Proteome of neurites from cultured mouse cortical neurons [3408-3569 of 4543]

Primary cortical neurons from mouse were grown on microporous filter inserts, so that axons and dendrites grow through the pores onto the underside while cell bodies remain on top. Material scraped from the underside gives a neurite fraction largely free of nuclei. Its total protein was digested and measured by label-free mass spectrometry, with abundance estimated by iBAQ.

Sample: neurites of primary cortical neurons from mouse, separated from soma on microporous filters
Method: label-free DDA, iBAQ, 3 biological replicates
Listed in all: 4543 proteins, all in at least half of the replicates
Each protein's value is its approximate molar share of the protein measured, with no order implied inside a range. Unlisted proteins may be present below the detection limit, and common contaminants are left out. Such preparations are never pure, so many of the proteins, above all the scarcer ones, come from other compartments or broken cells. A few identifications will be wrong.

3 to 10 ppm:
gene	accession	name
Aar2	Q9D2V5	Protein AAR2 homolog
Aasdhppt	Q9CQF6	L-aminoadipate-semialdehyde dehydrogenase-phosphopantetheinyl transferase
Abcf3	Q8K268	ATP-binding cassette sub-family F member 3
Acbd5	Q5XG73	Acyl-CoA-binding domain-containing protein 5
Actg1	P63260	Actin, cytoplasmic 2
Adam10	O35598	Disintegrin and metalloproteinase domain-containing protein 10
Als2	Q920R0	Alsin
Amfr	Q9R049	E3 ubiquitin-protein ligase AMFR
Arsb	P50429	Arylsulfatase B
Atg2b	Q80XK6	Autophagy-related protein 2 homolog B
Atp2c1	Q80XR2	Calcium-transporting ATPase type 2C member 1
Atxn3	Q9CVD2	Ataxin-3
Bbs1	Q3V3N7	BBSome complex member BBS1
Bcar1	Q61140	Breast cancer anti-estrogen resistance protein 1
Bcat2	O35855	Branched-chain-amino-acid aminotransferase, mitochondrial
Camkk1	Q8VBY2	Calcium/calmodulin-dependent protein kinase kinase 1
Ccdc51	Q3URS9	Mitochondrial potassium channel
Ccdc85a	Q5SP85	Coiled-coil domain-containing protein 85A
Cebpzos	Q8BTE5	Protein CEBPZOS
Cept1	Q8BGS7	Choline/ethanolaminephosphotransferase 1
Chn2	Q3V2R3	Chimaerin
Clcc1	Q99LI2	Chloride channel CLIC-like protein 1
Clpb	Q60649	Mitochondrial disaggregase
Cmtr1	Q9DBC3	Cap-specific mRNA (nucleoside-2'-O-)-methyltransferase 1
Cnot1	Q6ZQ08	CCR4-NOT transcription complex subunit 1
Cntnap5a	Q0V8T9	Contactin-associated protein like 5-1
Cope	O89079	Coatomer subunit epsilon
Coro2b	Q8BH44	Coronin-2B
Cpne5	Q8JZW4	Copine-5
Cstpp1	Q8BHR8	Centriolar satellite-associated tubulin polyglutamylase complex regulator 1
Ctdnep1	Q3TP92	CTD nuclear envelope phosphatase 1
Ddhd1	Q80YA3	Phospholipase DDHD1
Dgkd	E9PUQ8	Diacylglycerol kinase delta
Dhx29	Q6PGC1	ATP-dependent RNA helicase DHX29
Dnajc19	Q9CQV7	Mitochondrial import inner membrane translocase subunit TIM14
Dph2	Q9CR25	2-(3-amino-3-carboxypropyl)histidine synthase subunit 2
Eif3c	Q8R1B4	Eukaryotic translation initiation factor 3 subunit C
Ero1a	Q8R180	ERO1-like protein alpha
Fam110b	Q8C739	Protein FAM110B
Fam171a1	A2ATL0	Family with sequence similarity 171, member A1
Fam3c	Q91VU0	Protein FAM3C
Fam98b	Q80VD1	Protein FAM98B
Fbxw11	Q5SRY7	F-box/WD repeat-containing protein 11
Fcsk	Q7TMC8	L-fucose kinase
Fdxr	Q61578	NADPH:adrenodoxin oxidoreductase, mitochondrial
Gale	Q8R059	UDP-glucose 4-epimerase
Gcn1	E9PVA8	Stalled ribosome sensor GCN1
Gfm1	Q8K0D5	Elongation factor G, mitochondrial
Gfod2	Q9CYH5	Glucose-fructose oxidoreductase domain-containing protein 2
Golim4	Q8BXA1	Golgi integral membrane protein 4
Gopc	Q8BH60	Golgi-associated PDZ and coiled-coil motif-containing protein
Gpaa1	Q9WTK3	GPI-anchor transamidase component GPAA1
Gpt2	Q8BGT5	Alanine aminotransferase 2
Gramd1a	Q8VEF1	Protein Aster-A
Gramd1b	Q80TI0	Protein Aster-B
Grb10	Q60760	Growth factor receptor-bound protein 10
Grsf1	Q8C5Q4	G-rich sequence factor 1
Gsn	P13020	Gelsolin
Guk1	Q64520	Guanylate kinase
Hgh1	Q8C3I8	Protein HGH1 homolog
Hibch	Q8QZS1	3-hydroxyisobutyryl-CoA hydrolase, mitochondrial
Hnrnph3	D3YWT1	Heterogeneous nuclear ribonucleoprotein H3
Hsd17b8	P50171	(3R)-3-hydroxyacyl-CoA dehydrogenase
Iqsec3	Q3TES0	IQ motif and SEC7 domain-containing protein 3
Iws1	Q8C1D8	Protein IWS1 homolog
Kat7	Q5SVQ0	Histone acetyltransferase KAT7
Kif1c	O35071	Kinesin-like protein KIF1C
Klhl18	E9Q4F2	Kelch-like protein 18
Lamb1	P02469	Laminin subunit beta-1
Lrch2	Q3UMG5	Leucine-rich repeat and calponin homology domain-containing protein 2
Lrrc8c	Q8R502	Volume-regulated anion channel subunit LRRC8C
Lyrm7	Q9DA03	Complex III assembly factor LYRM7
Magi3	Q9EQJ9	Membrane-associated guanylate kinase, WW and PDZ domain-containing protein 3
Marchf1	Q6NZQ8	E3 ubiquitin-protein ligase MARCHF1
Mfap3/Mfap3l	Q922T2	Microfibril-associated glycoprotein 3
Mief1	Q8BGV8	Mitochondrial dynamics protein MID51
Mindy3	Q9CV28	Ubiquitin carboxyl-terminal hydrolase MINDY-3
Mix23	Q8R3Q6	Protein MIX23
Mkrn2	Q9ERV1	E3 ubiquitin-protein ligase makorin-2
Mrpl11	Q9CQF0	Large ribosomal subunit protein uL11m
Mrpl19	Q9D338	Large ribosomal subunit protein bL19m
Mrpl20	Q9CQL4	Large ribosomal subunit protein bL20m
Mrpl32	Q9DCI9	Large ribosomal subunit protein bL32m
Mrps12	O35680	Small ribosomal subunit protein uS12m
Mrps34	Q9JIK9	Small ribosomal subunit protein mS34
Ncoa7	Q6DFV7	Nuclear receptor coactivator 7
Ndc1	Q8VCB1	Nucleoporin NDC1
Ndnf	Q8C119	Protein NDNF
Nelfb	Q8C4Y3	Negative elongation factor B
Nid1	P10493	Nidogen-1
Nlgn4l	B0F2B4	Neuroligin 4-like
Nme3	Q9WV85	Nucleoside diphosphate kinase 3
Nnmt	O55239	Nicotinamide N-methyltransferase
Ntsr1	O88319	Neurotensin receptor type 1
Nudcd1	Q6PIP5	NudC domain-containing protein 1
Nxn	P97346	Nucleoredoxin
Paqr4	Q9JJE4	Progestin and adipoQ receptor family member 4
Pex3	Q9QXY9	Peroxisomal biogenesis factor 3
Pfas	Q5SUR0	Phosphoribosylformylglycinamidine synthase
Pgm2	Q7TSV4	Phosphopentomutase
Pitrm1	Q8K411	Presequence protease, mitochondrial
Pkp4	Q68FH0	Plakophilin-4
Plekhm2	Q80TQ5	Pleckstrin homology domain-containing family M member 2
Pltp	P55065	Phospholipid transfer protein
Polr2j	O08740	DNA-directed RNA polymerase II subunit RPB11
Ppfia1	B2RXW8	Ppfia1 protein
Ppp1r18	Q8BQ30	Phostensin
Ppp4r1	Q8K2V1	Serine/threonine-protein phosphatase 4 regulatory subunit 1
Ppp4r4	Q8C0Y0	Serine/threonine-protein phosphatase 4 regulatory subunit 4
Prkaa1	Q5EG47	5'-AMP-activated protein kinase catalytic subunit alpha-1
Prkab1	Q9R078	5'-AMP-activated protein kinase subunit beta-1
Ralgps1	A2AR50	Ras-specific guanine nucleotide-releasing factor RalGPS1
Ranbp3	Q9CT10	Ran-binding protein 3
Rasgrf1	P27671	Ras-specific guanine nucleotide-releasing factor 1
Rassf2	Q8BMS9	Ras association domain-containing protein 2
Rbm12	Q8R4X3	RNA-binding protein 12
Rnf123	Q5XPI3	E3 ubiquitin-protein ligase RNF123
Rnf170	Q8CBG9	E3 ubiquitin-protein ligase RNF170
Rpa3	Q9CQ71	Replication protein A 14 kDa subunit
Rpgr	Q9R0X5	X-linked retinitis pigmentosa GTPase regulator
Rps6kb1	Q8BSK8	Ribosomal protein S6 kinase beta-1
Rrm2b	Q6PEE3	Ribonucleoside-diphosphate reductase subunit M2 B
Rtn4rl1	Q8K0S5	Reticulon-4 receptor-like 1
Sec61a2	Q9JLR1	Protein transport protein Sec61 subunit alpha isoform 2
Sh3rf3	Q8C120	E3 ubiquitin-protein ligase SH3RF3
Shisa4	Q8CA71	Protein shisa-4
Slc12a6	Q924N4	Solute carrier family 12 member 6
Slc7a1	Q09143	High affinity cationic amino acid transporter 1
Smad1	P70340	Mothers against decapentaplegic homolog 1
Snx5	Q9D8U8	Sorting nexin-5
Sort1	Q6PHU5	Sortilin
Specc1l	Q2KN98	Cytospin-A
Sppl2b	Q3TD49	Signal peptide peptidase-like 2B
Srcin1	Q9QWI6	SRC kinase signaling inhibitor 1
Srpra	Q9DBG7	Signal recognition particle receptor subunit alpha
Stk38l	Q7TSE6	Serine/threonine-protein kinase 38-like
Stradb	Q8K4T3	STE20-related kinase adapter protein beta
Sub1	P11031	Activated RNA polymerase II transcriptional coactivator p15
Surf1	P09925	Surfeit locus protein 1
Taok2	Q6ZQ29	Serine/threonine-protein kinase TAO2
Tars2	Q3UQ84	Threonine--tRNA ligase, mitochondrial
Tatdn1	Q6P8M1	Deoxyribonuclease TATDN1
Tbrg4	Q91YM4	FAST kinase domain-containing protein 4
Tlk1	Q8C0V0	Serine/threonine-protein kinase tousled-like 1
Tmem106b	Q80X71	Transmembrane protein 106B
Tmem68	Q9D850	DGAT1/2-independent enzyme synthesizing storage lipids
Tmod1	P49813	Tropomodulin-1
Tnks1bp1	P58871	182 kDa tankyrase-1-binding protein
Tpgs1	Q99MS8	Tubulin polyglutamylase complex subunit 1
Tprkb	Q8QZZ7	EKC/KEOPS complex subunit Tprkb
Ttbk1	Q6PCN3	Tau-tubulin kinase 1
Txlna	Q6PAM1	Alpha-taxilin
Ubr1	O70481	E3 ubiquitin-protein ligase UBR1
Ulk3	Q3U3Q1	Serine/threonine-protein kinase ULK3
Uqcc1	Q9CWU6	Ubiquinol-cytochrome c reductase complex assembly factor 1
Usp31	E9Q6Y8	Ubiquitin carboxyl-terminal hydrolase
Vcpkmt	Q8C436	Protein N-lysine methyltransferase METTL21D
Yrdc	Q3U5F4	Threonylcarbamoyl-AMP synthase
Zc3h6	Q8BYK8	Zinc finger CCCH domain-containing protein 6
Zc3h7b	F8VPP8	Zinc finger CCCH type containing 7B
Zer1	Q80ZJ6	Protein zer-1 homolog
Zng1	Q8VEH6	Zinc-regulated GTPase metalloprotein activator 1